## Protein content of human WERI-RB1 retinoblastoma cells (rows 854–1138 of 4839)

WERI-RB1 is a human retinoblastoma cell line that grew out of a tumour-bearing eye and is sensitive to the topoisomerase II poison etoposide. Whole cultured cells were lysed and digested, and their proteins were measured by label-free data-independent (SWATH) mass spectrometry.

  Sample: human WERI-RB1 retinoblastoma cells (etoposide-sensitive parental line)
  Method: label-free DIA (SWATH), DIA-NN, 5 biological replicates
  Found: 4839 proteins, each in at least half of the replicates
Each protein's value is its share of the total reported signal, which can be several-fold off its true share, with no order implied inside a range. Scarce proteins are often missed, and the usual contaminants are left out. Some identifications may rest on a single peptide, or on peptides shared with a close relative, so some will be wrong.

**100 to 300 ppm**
ACYP1 (Acylphosphatase-1) [P07311]; ADD1 (Alpha-adducin) [P35611]; ADD2 (Beta-adducin) [P35612]; AFG3L2 (Mitochondrial inner membrane m-AAA protease component AFG3L2) [Q9Y4W6]; AIMP1 (Aminoacyl tRNA synthase complex-interacting multifunctional protein 1) [Q12904]; AKR1E2 (1,5-anhydro-D-fructose reductase) [Q96JD6]; AKR7A2 (Aflatoxin B1 aldehyde reductase member 2) [O43488]; AMER2 (APC membrane recruitment protein 2) [Q8N7J2]; APMAP (Adipocyte plasma membrane-associated protein) [Q9HDC9]; ARL6IP4 (ADP-ribosylation factor-like protein 6-interacting protein 4) [Q66PJ3]; ARL8A/ARL8B (ADP-ribosylation factor-like protein 8A) [Q96BM9]; ARPC3 (Actin-related protein 2/3 complex subunit 3) [O15145]; ARPC4 (Actin-related protein 2/3 complex subunit 4) [P59998]; ARPC5L (Actin-related protein 2/3 complex subunit 5-like protein) [Q9BPX5].
ATF1/CREB1 (Cyclic AMP-dependent transcription factor ATF-1) [P18846]; ATP1A3 (Sodium/potassium-transporting ATPase subunit alpha-3) [P13637]; ATP2A1/ATP2A2 (Sarcoplasmic/endoplasmic reticulum calcium ATPase 1) [O14983]; ATP2A2 (Sarcoplasmic/endoplasmic reticulum calcium ATPase 2) [P16615]; ATP2B1 (Plasma membrane calcium-transporting ATPase 1) [P20020]; ATP6V1A (V-type proton ATPase catalytic subunit A) [P38606]; ATP6V1B2 (V-type proton ATPase subunit B, brain isoform) [P21281]; ATP6V1F (V-type proton ATPase subunit F) [Q16864]; ATXN10 (Ataxin-10) [Q9UBB4]; ATXN2L (Ataxin-2-like protein) [Q8WWM7]; BASP1 (Brain acid soluble protein 1) [P80723]; BAZ1B (Tyrosine-protein kinase BAZ1B) [Q9UIG0]; BAZ2A (Bromodomain adjacent to zinc finger domain protein 2A) [Q9UIF9]; BIN1 (Myc box-dependent-interacting protein 1) [O00499].
BLVRA (Biliverdin reductase A) [P53004]; BRD3/BRD4 (Bromodomain-containing protein 3) [Q15059]; BUB3 (Mitotic checkpoint protein BUB3) [O43684]; BZW1 (eIF5-mimic protein 2) [Q7L1Q6]; CAPZA1 (F-actin-capping protein subunit alpha-1) [P52907]; CARS1 (Cysteine--tRNA ligase, cytoplasmic) [P49589]; CAST (Calpastatin) [P20810]; CCDC124 (Coiled-coil domain-containing protein 124) [Q96CT7]; CDC5L (Cell division cycle 5-like protein) [Q99459]; CELF1 (CUGBP Elav-like family member 1) [Q92879]; CEP170 (Centrosomal protein of 170 kDa) [Q5SW79]; CHORDC1 (Cysteine and histidine-rich domain-containing protein 1) [Q9UHD1]; CHTOP (Chromatin target of PRMT1 protein) [Q9Y3Y2]; CIAPIN1 (Anamorsin) [Q6FI81].
CKAP5 (Cytoskeleton-associated protein 5) [Q14008]; COA7 (Cytochrome c oxidase assembly factor 7) [Q96BR5]; COPB1 (Coatomer subunit beta) [P53618]; COPS8 (COP9 signalosome complex subunit 8) [Q99627]; CORO1C (Coronin-1C) [Q9ULV4]; CPLX3 (Complexin-3) [Q8WVH0]; CPSF6 (Cleavage and polyadenylation specificity factor subunit 6) [Q16630]; CRX (Cone-rod homeobox protein) [O43186]; CSNK2A1/CSNK2A3 (Casein kinase II subunit alpha) [P68400]; CSNK2B (Casein kinase II subunit beta) [P67870]; CSTF2 (Cleavage stimulation factor subunit 2) [P33240]; CSTF2T/CSTF2 (Cleavage stimulation factor subunit 2 tau variant) [Q9H0L4]; CTBP1 (C-terminal-binding protein 1) [Q13363]; CTNNBL1 (Beta-catenin-like protein 1) [Q8WYA6].
CYB5R3 (NADH-cytochrome b5 reductase 3) [P00387]; CYC1 (Cytochrome c1, heme protein, mitochondrial) [P08574]; CZIB (CXXC motif containing zinc binding protein) [Q9NWV4]; DARS1 (Aspartate--tRNA ligase, cytoplasmic) [P14868]; DAZAP1 (DAZ-associated protein 1) [Q96EP5]; DBNL (Drebrin-like protein) [Q9UJU6]; DCAF7 (DDB1- and CUL4-associated factor 7) [P61962]; DCTPP1 (dCTP pyrophosphatase 1) [Q9H773]; DCXR (L-xylulose reductase) [Q7Z4W1]; DDX23 (Probable ATP-dependent RNA helicase DDX23) [Q9BUQ8]; DDX46 (Probable ATP-dependent RNA helicase DDX46) [Q7L014]; DENR (Density-regulated protein) [O43583]; DNAJA2 (DnaJ homolog subfamily A member 2) [O60884]; DNAJC7 (DnaJ homolog subfamily C member 7) [Q99615].
DNM1 (Dynamin-1) [Q05193]; DSTN (Destrin) [P60981]; DTYMK (Thymidylate kinase) [P23919]; DYNC1H1 (Cytoplasmic dynein 1 heavy chain 1) [Q14204]; DYNLL2 (Dynein light chain 2, cytoplasmic) [Q96FJ2]; EIF2S3 (Eukaryotic translation initiation factor 2 subunit 3) [P41091]; EIF3A (Eukaryotic translation initiation factor 3 subunit A) [Q14152]; EIF3B (Eukaryotic translation initiation factor 3 subunit B) [P55884]; EIF3K (Eukaryotic translation initiation factor 3 subunit K) [Q9UBQ5]; EIF4G1 (Eukaryotic translation initiation factor 4 gamma 1) [Q04637]; EIF4G2 (Eukaryotic translation initiation factor 4 gamma 2) [P78344]; EIF6 (Eukaryotic translation initiation factor 6) [P56537]; ENOPH1 (Enolase-phosphatase E1) [Q9UHY7]; EPRS1 (Bifunctional glutamate/proline--tRNA ligase) [P07814].
ERO1A (ERO1-like protein alpha) [Q96HE7]; ETF1 (Eukaryotic peptide chain release factor subunit 1) [P62495]; FDXR (NADPH:adrenodoxin oxidoreductase, mitochondrial) [P22570]; FKBP5 (Peptidyl-prolyl cis-trans isomerase FKBP5) [Q13451]; G3BP2 (Ras GTPase-activating protein-binding protein 2) [Q9UN86]; G6PD (Glucose-6-phosphate 1-dehydrogenase) [P11413]; GAMT (Guanidinoacetate N-methyltransferase) [Q14353]; GAR1 (H/ACA ribonucleoprotein complex subunit 1) [Q9NY12]; GARS1 (Glycine--tRNA ligase) [P41250]; GFPT1 (Glutamine--fructose-6-phosphate aminotransferase [isomerizing] 1) [Q06210]; GGCT (Gamma-glutamylcyclotransferase) [O75223]; GLRX3 (Glutaredoxin-3) [O76003]; GNS (N-acetylglucosamine-6-sulfatase) [P15586]; GON7 (EKC/KEOPS complex subunit GON7) [Q9BXV9].
GPSM1 (G-protein-signaling modulator 1) [Q86YR5]; GPX1 (Glutathione peroxidase 1) [P07203]; GPX4 (Phospholipid hydroperoxide glutathione peroxidase GPX4) [P36969]; GRB2 (Growth factor receptor-bound protein 2) [P62993]; GRHPR (Glyoxylate reductase/hydroxypyruvate reductase) [Q9UBQ7]; GRPEL1 (GrpE protein homolog 1, mitochondrial) [Q9HAV7]; GSPT1 (Eukaryotic peptide chain release factor GTP-binding subunit ERF3A) [P15170]; GSPT2 (Eukaryotic peptide chain release factor GTP-binding subunit ERF3B) [Q8IYD1]; GSTM5/GSTM1 (Glutathione S-transferase Mu 5) [P46439]; GTF2A1 (Transcription initiation factor IIA subunit 1) [P52655]; H1-5/H1-1/H1-2/… (Histone H1.5) [P16401]; H2AC25/H2AC6/H2AC4 (Histone H2A type 3) [Q7L7L0]; HADHA (Trifunctional enzyme subunit alpha, mitochondrial) [P40939]; HADHB (Trifunctional enzyme subunit beta, mitochondrial) [P55084].
HAGH (Hydroxyacylglutathione hydrolase, mitochondrial) [Q16775]; HCFC1 (Host cell factor 1) [P51610]; HDGFL2 (Hepatoma-derived growth factor-related protein 2) [Q7Z4V5]; HIRIP3 (HIRA-interacting protein 3) [Q9BW71]; HK1/HK2 (Hexokinase-1) [P19367]; HPCA (Neuron-specific calcium-binding protein hippocalcin) [P84074]; HSBP1 (Heat shock factor-binding protein 1) [O75506]; HSP90AB2P (Putative heat shock protein HSP 90-beta 2) [Q58FF8]; HSPH1 (Heat shock protein 105 kDa) [Q92598]; HYPK (Huntingtin-interacting protein K) [Q9NX55]; IDH1 (Isocitrate dehydrogenase [NADP] cytoplasmic) [O75874]; IK (Protein Red) [Q13123]; IPO7 (Importin-7) [O95373]; IPO9 (Importin-9) [Q96P70].
ISYNA1 (Inositol-3-phosphate synthase 1) [Q9NPH2]; KLC1/KLC2/KLC4 (Kinesin light chain 1) [Q07866]; KPNA1/KPNA5/KPNA6 (Importin subunit alpha-5) [P52294]; KPNA4/KPNA3 (Importin subunit alpha-3) [O00629]; KPNA7 (Importin subunit alpha-8) [A9QM74]; LAMTOR5 (Ragulator complex protein LAMTOR5) [O43504]; LRRC47 (Leucine-rich repeat-containing protein 47) [Q8N1G4]; LSM4 (U6 snRNA-associated Sm-like protein LSm4) [Q9Y4Z0]; LZIC (Protein LZIC) [Q8WZA0]; MAP2 (Microtubule-associated protein 2) [P11137]; MAPK1 (Mitogen-activated protein kinase 1) [P28482]; MARS1 (Methionine--tRNA ligase, cytoplasmic) [P56192]; MBD3 (Methyl-CpG-binding domain protein 3) [O95983]; MCRIP1 (Mapk-regulated corepressor-interacting protein 1) [C9JLW8].
ME2 (NAD-dependent malic enzyme, mitochondrial) [P23368]; MECP2 (Methyl-CpG-binding protein 2) [P51608]; MIEN1 (Migration and invasion enhancer 1) [Q9BRT3]; MSI1 (RNA-binding protein Musashi homolog 1) [O43347]; MYH14/MYH11/MYH10/… (Myosin-14) [Q7Z406]; MYH9 (Myosin-9) [P35579]; NAA15 (N-alpha-acetyltransferase 15, NatA auxiliary subunit) [Q9BXJ9]; NANS (N-acetylneuraminate-9-phosphate synthase) [Q9NR45]; NCBP1 (Nuclear cap-binding protein subunit 1) [Q09161]; NCSTN (Nicastrin) [Q92542]; NDRG1 (Protein NDRG1) [Q92597]; NDUFB11 (NADH dehydrogenase [ubiquinone] 1 beta subcomplex subunit 11, mitochondrial) [Q9NX14]; NDUFB8 (NADH dehydrogenase [ubiquinone] 1 beta subcomplex subunit 8, mitochondrial) [O95169]; NDUFS1 (NADH-ubiquinone oxidoreductase 75 kDa subunit, mitochondrial) [P28331].
NDUFS8 (NADH dehydrogenase [ubiquinone] iron-sulfur protein 8, mitochondrial) [O00217]; NFYB (Nuclear transcription factor Y subunit beta) [P25208]; NHLRC2 (NHL repeat-containing protein 2) [Q8NBF2]; NSFL1C (NSFL1 cofactor p47) [Q9UNZ2]; NUDT21 (Cleavage and polyadenylation specificity factor subunit 5) [O43809]; NUDT5 (ADP-sugar pyrophosphatase) [Q9UKK9]; NUMA1 (Nuclear mitotic apparatus protein 1) [Q14980]; NUP205 (Nuclear pore complex protein Nup205) [Q92621]; NUP93 (Nuclear pore complex protein Nup93) [Q8N1F7]; OCIAD1 (OCIA domain-containing protein 1) [Q9NX40]; PCBP4 (Poly(rC)-binding protein 4) [P57723]; PEG10 (Retrotransposon-derived protein PEG10) [Q86TG7]; PEX19 (Peroxisomal biogenesis factor 19) [P40855]; PFDN1 (Prefoldin subunit 1) [O60925].
PFDN4 (Prefoldin subunit 4) [Q9NQP4]; PFKM (ATP-dependent 6-phosphofructokinase, muscle type) [P08237]; PFN2 (Profilin-2) [P35080]; PGP (Glycerol-3-phosphate phosphatase) [A6NDG6]; PMPCB/UQCRC1 (Mitochondrial-processing peptidase subunit beta) [O75439]; POLR2C (DNA-directed RNA polymerase II subunit RPB3) [P19387]; PPAT (Amidophosphoribosyltransferase) [Q06203]; PPID (Peptidyl-prolyl cis-trans isomerase D) [Q08752]; PPIG (Peptidyl-prolyl cis-trans isomerase G) [Q13427]; PPIH (Peptidyl-prolyl cis-trans isomerase H) [O43447]; PPOX (Protoporphyrinogen oxidase) [P50336]; PPP1CA (Serine/threonine-protein phosphatase PP1-alpha catalytic subunit) [P62136]; PPP1CB (Serine/threonine-protein phosphatase PP1-beta catalytic subunit) [P62140]; PPP1R1B (Protein phosphatase 1 regulatory subunit 1B) [Q9UD71].
PPP2CA (Serine/threonine-protein phosphatase 2A catalytic subunit alpha isoform) [P67775]; PPP4R4 (Serine/threonine-protein phosphatase 4 regulatory subunit 4) [Q6NUP7]; PRPF4 (U4/U6 small nuclear ribonucleoprotein Prp4) [O43172]; PRPF40A (Pre-mRNA-processing factor 40 homolog A) [O75400]; PSMA2 (Proteasome subunit alpha type-2) [P25787]; PSMA5 (Proteasome subunit alpha type-5) [P28066]; PSMB1 (Proteasome subunit beta type-1) [P20618]; PSMB2 (Proteasome subunit beta type-2) [P49721]; PSMB4 (Proteasome subunit beta type-4) [P28070]; PSMB7 (Proteasome subunit beta type-7) [Q99436]; PSMC1 (26S proteasome regulatory subunit 4) [P62191]; PSMC4 (26S proteasome regulatory subunit 6B) [P43686]; PSMC5 (26S proteasome regulatory subunit 8) [P62195]; PSMD11 (26S proteasome non-ATPase regulatory subunit 11) [O00231].
PSMD13 (26S proteasome non-ATPase regulatory subunit 13) [Q9UNM6]; PSMD2 (26S proteasome non-ATPase regulatory subunit 2) [Q13200]; PSMD7 (26S proteasome non-ATPase regulatory subunit 7) [P51665]; PSMD8 (26S proteasome non-ATPase regulatory subunit 8) [P48556]; PSMD9 (26S proteasome non-ATPase regulatory subunit 9) [O00233]; PSPH (Phosphoserine phosphatase) [P78330]; PTBP1 (Polypyrimidine tract-binding protein 1) [P26599]; PTPA (Serine/threonine-protein phosphatase 2A activator) [Q15257]; PTRHD1 (Putative peptidyl-tRNA hydrolase PTRHD1) [Q6GMV3]; RAB10 (Ras-related protein Rab-10) [P61026]; RAB1A (Ras-related protein Rab-1A) [P62820]; RAB5B/RAB5A/RAB5C (Ras-related protein Rab-5B) [P61020]; RAB7A (Ras-related protein Rab-7a) [P51149]; RAD21 (Double-strand-break repair protein rad21 homolog) [O60216].
RALB/RALA (Ras-related protein Ral-B) [P11234]; RANBP3 (Ran-binding protein 3) [Q9H6Z4]; RANGAP1 (Ran GTPase-activating protein 1) [P46060]; RAP1BL/RAP1A/RAP1B (Ras-related protein Rap-1b-like protein) [A6NIZ1]; RBM14 (RNA-binding protein 14) [Q96PK6]; REEP6 (Receptor expression-enhancing protein 6) [Q96HR9]; RFC5 (Replication factor C subunit 5) [P40937]; RING1/RNF2 (E3 ubiquitin-protein ligase RING1) [Q06587]; RO60 (RNA-binding protein RO60) [P10155]; RPL15 (Large ribosomal subunit protein eL15) [P61313]; RPL18A (Large ribosomal subunit protein eL20) [Q02543]; RPL21 (Large ribosomal subunit protein eL21) [P46778]; RPL3/RPL3L (Large ribosomal subunit protein uL3) [P39023]; RPL34 (Large ribosomal subunit protein eL34) [P49207].
RPL39P5/RPL39 (Putative ribosomal protein eL39-like 5) [Q59GN2]; RTRAF (RNA transcription, translation and transport factor protein) [Q9Y224]; S100A1 (Protein S100-A1) [P23297]; SART3 (Spliceosome associated factor 3, U4/U6 recycling protein) [Q15020]; SCAF4 (SR-related and CTD-associated factor 4) [O95104]; SCAMP1 (Secretory carrier-associated membrane protein 1) [O15126]; SCCPDH (Saccharopine dehydrogenase-like oxidoreductase) [Q8NBX0]; SEPTIN11/SEPTIN6/SEPTIN8 (Septin-11) [Q9NVA2]; SEPTIN2 (Septin-2) [Q15019]; SEPTIN7 (Septin-7) [Q16181]; SF3A2 (Splicing factor 3A subunit 2) [Q15428]; SF3B1 (Splicing factor 3B subunit 1) [O75533]; SF3B4 (Splicing factor 3B subunit 4) [Q15427]; SH3GL2/SH3GL1 (Endophilin-A1) [Q99962].
SLC25A13 (Electrogenic aspartate/glutamate antiporter SLC25A13, mitochondrial) [Q9UJS0]; SLC3A2 (Amino acid transporter heavy chain SLC3A2) [P08195]; SMAD2 (Mothers against decapentaplegic homolog 2) [Q15796]; SMARCC1/SMARCC2 (SWI/SNF complex subunit SMARCC1) [Q92922]; SMC2 (Structural maintenance of chromosomes protein 2) [O95347]; SMC3 (Structural maintenance of chromosomes protein 3) [Q9UQE7]; SMCHD1 (Structural maintenance of chromosomes flexible hinge domain-containing protein 1) [A6NHR9]; SND1 (Staphylococcal nuclease domain-containing protein 1) [Q7KZF4]; SNRNP200 (U5 small nuclear ribonucleoprotein 200 kDa helicase) [O75643]; SNRNP27 (U4/U6.U5 small nuclear ribonucleoprotein 27 kDa protein) [Q8WVK2]; SNRPF (Small nuclear ribonucleoprotein F) [P62306]; SNW1 (SNW domain-containing protein 1) [Q13573]; SPTB/SPTBN1/SPTBN2 (Spectrin beta chain, erythrocytic) [P11277]; SRI (Sorcin) [P30626].
SRSF4 (Serine/arginine-rich splicing factor 4) [Q08170]; STOML2 (Stomatin-like protein 2, mitochondrial) [Q9UJZ1]; STX12 (Syntaxin-12) [Q86Y82]; TAGLN3/TAGLN2 (Transgelin-3) [Q9UI15]; TCERG1 (Transcription elongation regulator 1) [O14776]; TCOF1 (Treacle protein) [Q13428]; TERF2IP (Telomeric repeat-binding factor 2-interacting protein 1) [Q9NYB0]; TFF1 (Trefoil factor 1) [P04155]; TFG (Protein TFG) [Q92734]; TIAL1/TIA1 (Nucleolysin TIAR) [Q01085]; TIMM50 (Mitochondrial import inner membrane translocase subunit TIM50) [Q3ZCQ8]; TMOD3 (Tropomodulin-3) [Q9NYL9]; TMX1 (Thioredoxin-related transmembrane protein 1) [Q9H3N1]; TOMM70 (Mitochondrial import receptor subunit TOM70) [O94826].
TPD52L2 (Tumor protein D54) [O43399]; TRAPPC3 (Trafficking protein particle complex subunit 3) [O43617]; TSR2 (Pre-rRNA-processing protein TSR2 homolog) [Q969E8]; TYMS (Thymidylate synthase) [P04818]; UBE2C (Ubiquitin-conjugating enzyme E2 C) [O00762]; UBE2E2/UBE2E3/UBE2E1 (Ubiquitin-conjugating enzyme E2 E2) [Q96LR5]; UBE2V1 (Ubiquitin-conjugating enzyme E2 variant 1) [Q13404]; UBQLN1 (Ubiquilin-1) [Q9UMX0]; UBR7 (Putative E3 ubiquitin-protein ligase UBR7) [Q8N806]; UBTF (Nucleolar transcription factor 1) [P17480]; UPF1 (Regulator of nonsense transcripts 1) [Q92900]; UQCC2 (Ubiquinol-cytochrome c reductase complex assembly factor 2) [Q9BRT2]; UQCRC1 (Cytochrome b-c1 complex subunit 1, mitochondrial) [P31930]; UQCRQ (Cytochrome b-c1 complex subunit 8) [O14949].
VPS4A (Vacuolar protein sorting-associated protein 4A) [Q9UN37]; VPS4B/FIGNL1/VPS4A (Vacuolar protein sorting-associated protein 4B) [O75351]; WARS1 (Tryptophan--tRNA ligase, cytoplasmic) [P23381]; ZC3H15 (Zinc finger CCCH domain-containing protein 15) [Q8WU90]; ZNF428 (Zinc finger protein 428) [Q96B54].